Protein composition of wild-type 50S ribosomal subunits from Flavobacterium johnsoniae

Large (50S) ribosomal subunits were purified from wild-type Flavobacterium johnsoniae, a gliding soil bacterium of the Bacteroidetes. The particles were precipitated, separated by SDS-PAGE, digested in-gel and analysed by label-free mass spectrometry. Bacteroidia ribosomes carry an extra small large-subunit protein, bL38, which contacts uL6.

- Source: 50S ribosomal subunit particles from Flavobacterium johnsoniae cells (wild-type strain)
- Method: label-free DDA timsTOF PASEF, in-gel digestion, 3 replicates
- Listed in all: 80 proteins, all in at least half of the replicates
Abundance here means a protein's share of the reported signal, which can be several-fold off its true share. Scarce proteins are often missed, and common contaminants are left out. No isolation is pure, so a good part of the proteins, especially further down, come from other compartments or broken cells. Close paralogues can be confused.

| rank | symbol | description | amount (%) | found in |
| --- | --- | --- | --- | --- |
| 1 | rplA | Large ribosomal subunit protein uL1 | 6.5 | 3/3 |
| 2 | rplS | Large ribosomal subunit protein bL19 | 5.5 | 3/3 |
| 3 | rplC | Large ribosomal subunit protein uL3 | 5.4 | 3/3 |
| 4 | rplL | Large ribosomal subunit protein bL12 | 5 | 3/3 |
| 5 | rplB | Large ribosomal subunit protein uL2 | 4.9 | 3/3 |
| 6 | rplK | Large ribosomal subunit protein uL11 | 4.8 | 3/3 |
| 7 | rplP | Large ribosomal subunit protein uL16 | 4.8 | 3/3 |
| 8 | rplQ | Large ribosomal subunit protein bL17 | 4.4 | 3/3 |
| 9 | rplI | Large ribosomal subunit protein bL9 | 3.3 | 3/3 |
| 10 | rplO | Large ribosomal subunit protein uL15 | 3.2 | 3/3 |
| 11 | rpmB | Large ribosomal subunit protein bL28 | 3.1 | 3/3 |
| 12 | rpmG | Large ribosomal subunit protein bL33 | 2.9 | 3/3 |
| 13 | rplE | Large ribosomal subunit protein uL5 | 2.9 | 3/3 |
| 14 | rpmD | Large ribosomal subunit protein uL30 | 2.7 | 3/3 |
| 15 | rplD | Large ribosomal subunit protein uL4 | 2.4 | 3/3 |
| 16 | rplF | Large ribosomal subunit protein uL6 | 2.2 | 3/3 |
| 17 | rplT | Large ribosomal subunit protein bL20 | 2.1 | 3/3 |
| 18 | rplV | Large ribosomal subunit protein uL22 | 2.1 | 3/3 |
| 19 | rplM | 50S ribosomal protein L13 | 2 | 3/3 |
| 20 | rpmE2 | 50S ribosomal protein L31 | 2 | 3/3 |
| 21 | rpmC | Large ribosomal subunit protein uL29 | 1.9 | 3/3 |
| 22 | rplU | Large ribosomal subunit protein bL21 | 1.8 | 3/3 |
| 23 | rpmA | Large ribosomal subunit protein bL27 | 1.8 | 3/3 |
| 24 | rplR | 50S ribosomal protein L18 | 1.8 | 3/3 |
| 25 | rplN | Large ribosomal subunit protein uL14 | 1.6 | 3/3 |
| 26 | rplW | 50S ribosomal protein L23 | 1.5 | 3/3 |
| 27 | rpmJ | Large ribosomal subunit protein bL36 | 1.4 | 3/3 |
| 28 | rplY | Large ribosomal subunit protein bL25 | 1.4 | 3/3 |
| 29 | rpsB | Small ribosomal subunit protein uS2 | 1.3 | 3/3 |
| 30 | rpsI | 30S ribosomal protein S9 | 0.94 | 3/3 |
| 31 | rpsQ | 30S ribosomal protein S17 | 0.82 | 3/3 |
| 32 | rpsJ | Small ribosomal subunit protein uS10 | 0.72 | 3/3 |
| 33 | rpsN | Small ribosomal subunit protein uS14 | 0.72 | 3/3 |
| 34 | rpsD | Small ribosomal subunit protein uS4 | 0.71 | 3/3 |
| 35 | rpsL | Small ribosomal subunit protein uS12 | 0.7 | 3/3 |
| 36 | rplJ | Large ribosomal subunit protein uL10 | 0.67 | 3/3 |
| 37 | rpsG | Small ribosomal subunit protein uS7 | 0.66 | 3/3 |
| 38 | rpsC | Small ribosomal subunit protein uS3 | 0.6 | 3/3 |
| 39 | rpmI | Large ribosomal subunit protein bL35 | 0.6 | 3/3 |
| 40 | rpsH | Small ribosomal subunit protein uS8 | 0.59 | 3/3 |
| 41 | rpsE | 30S ribosomal protein S5 | 0.56 | 3/3 |
| 42 | rpsM | Small ribosomal subunit protein uS13 | 0.47 | 3/3 |
| 43 | rpsK | Small ribosomal subunit protein uS11 | 0.47 | 3/3 |
| 44 | rplX | Large ribosomal subunit protein uL24 | 0.46 | 3/3 |
| 45 | rpsF | Small ribosomal subunit protein bS6 | 0.45 | 3/3 |
| 46 | rpmF | Large ribosomal subunit protein bL32 | 0.44 | 3/3 |
| 47 | rpsO | Small ribosomal subunit protein uS15 | 0.42 | 3/3 |
| 48 | rpsU | Small ribosomal subunit protein bS21 | 0.41 | 3/3 |
| 49 | Fjoh_4981 | DUF4295 domain-containing protein | 0.35 | 3/3 |
| 50 | rpsA | 30S ribosomal protein S1 | 0.3 | 3/3 |
| 51 | rpsP | Small ribosomal subunit protein bS16 | 0.28 | 3/3 |
| 52 | rpmH | 50S ribosomal protein L34 | 0.2 | 2/3 |
| 53 | rpsS | Small ribosomal subunit protein uS19 | 0.15 | 3/3 |
| 54 | rsfS | Ribosomal silencing factor RsfS | 0.15 | 3/3 |
| 55 | rpsR | Small ribosomal subunit protein bS18 | 0.13 | 3/3 |
| 56 | dnaK | Chaperone protein DnaK | 0.091 | 3/3 |
| 57 | rnr | Ribonuclease R | 0.086 | 3/3 |
| 58 | rpsT | Small ribosomal subunit protein bS20 | 0.084 | 2/3 |
| 59 | Fjoh_2725 | PhoH family protein | 0.051 | 3/3 |
| 60 | Fjoh_4008 | KaiC-like protein | 0.023 | 3/3 |
| 61 | groEL | Chaperonin GroEL | 0.018 | 3/3 |
| 62 | fusA | Elongation factor G | 0.0087 | 3/3 |
| 63 | Fjoh_0403 | SusC-like TonB-dependent receptor | 0.0082 | 3/3 |
| 64 | Fjoh_1935 | Putative sigma 54 modulation protein/ribosomal protein S30EA | 0.0072 | 2/3 |
| 65 | Fjoh_0697 | OmpA/MotB domain protein | 0.007 | 3/3 |
| 66 | clpB | Chaperone protein ClpB | 0.007 | 3/3 |
| 67 | Fjoh_1415 | PpiC-type peptidyl-prolyl cis-trans isomerase | 0.0068 | 3/3 |
| 68 | rpoC | DNA-directed RNA polymerase subunit beta' | 0.0065 | 3/3 |
| 69 | Fjoh_1701 | Trigger factor, N-terminal domain protein | 0.006 | 3/3 |
| 70 | Fjoh_4635 | Uncharacterized protein | 0.0044 | 2/3 |
| 71 | secDF | Multifunctional fusion protein | 0.0033 | 3/3 |
| 72 | Fjoh_2921 | OmpA/MotB domain protein | 0.003 | 3/3 |
| 73 | Fjoh_2583 | ATPase AAA-2 domain protein | 0.0028 | 2/3 |
| 74 | infB | Translation initiation factor IF-2 | 0.0026 | 3/3 |
| 75 | Fjoh_0260 | Heat shock protein Hsp90 | 0.0024 | 2/3 |
| 76 | rpoB | DNA-directed RNA polymerase subunit beta | 0.0021 | 3/3 |
| 77 | gldM | GldM | 0.0021 | 3/3 |
| 78 | ffh | Signal recognition particle protein | 0.0019 | 2/3 |
| 79 | tuf | Elongation factor Tu | 0.0018 | 2/3 |
| 80 | gldN | GldN | 0.0011 | 2/3 |

Large-subunit proteins dominate the list, led by uL1, bL19, uL3 and the stalk protein bL12. Small-subunit proteins are present at lower levels, which suggests some 30S or 70S carryover in the purified subunit fraction. The chaperones DnaK and GroEL are detected only at trace levels.